Title: Bos taurus Glutamate dehydrogenase 1, mitochondrial (GLUD1)

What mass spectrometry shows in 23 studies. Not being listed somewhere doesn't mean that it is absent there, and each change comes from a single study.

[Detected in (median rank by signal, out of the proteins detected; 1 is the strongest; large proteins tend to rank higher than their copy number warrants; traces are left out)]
* kidney [no. 61 of 5200 (1 study)]
* liver [no. 30 of 720 (1 study)]
* arcuate nucleus [no. 140 of 4300 (1 study)]
* cerebral cortex [no. 78 of 1200 (1 study)]
* blastocyst [no. 100 of 2200 (2 studies, 77 to 130)]
* myoblasts [no. 160 of 4800 (1 study)]
* granulosa cells [no. 340 of 4100 (1 study)]
* endometrial epithelial cells [no. 240 of 1700 (1 study)]
* rumen wall [no. 150 of 560 (1 study)]
* MDBK cells [no. 400 of 3100 (1 study)]
* rumen epithelium [no. 420 of 3000 (1 study)]
* MDBK cells (Bos taurus with Caprine alphaherpesvirus 1) [no. 450 of 3100 (1 study)]
* anterior pituitary [no. 560 of 3800 (1 study)]
* corpus luteum [no. 420 of 1700 (1 study)]
* oocytes [no. 320 of 840 (1 study)]
* 4-6 cell embryo [no. 530 of 1600 (1 study)]
* testis [no. 870 of 4400 (1 study)]
* 8-12 cell embryo [no. 530 of 1600 (1 study)]
* cumulus cells [no. 900 of 2100 (1 study)]
* milk somatic cells [no. 800 of 1500 (1 study)]
* sperm [no. 1000 of 2500 (1 study)]
* embryo [no. 980 of 1700 (1 study)]
* submandibular gland [no. 1300 of 3100 (1 study)]

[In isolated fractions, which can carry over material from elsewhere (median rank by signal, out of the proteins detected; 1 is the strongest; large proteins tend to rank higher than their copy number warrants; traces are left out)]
* heart, mitochondria [no. 210 of 3500 (1 study)]
* endometrium, decellularized extracellular matrix [no. 350 of 1900 (1 study)]
* rod outer segments, membranes [no. 460 of 2900 (1 study)]
* ovarian medulla, decellularized extracellular matrix [no. 580 of 2200 (1 study)]
* oviduct, decellularized extracellular matrix [no. 660 of 2500 (1 study)]

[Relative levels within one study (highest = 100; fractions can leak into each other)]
* blastocyst 100, 4-6 cell embryo 24, 8-12 cell embryo 22

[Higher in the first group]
* blastocyst vs 8-12 cell stage — pools of 4 in vivo-developed embryos from Holstein donor cows — 2.9x (n=4)

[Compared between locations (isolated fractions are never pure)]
* endometrium vs oviduct — Bos taurus decellularized extracellular matrix — 1.9x higher (n=10)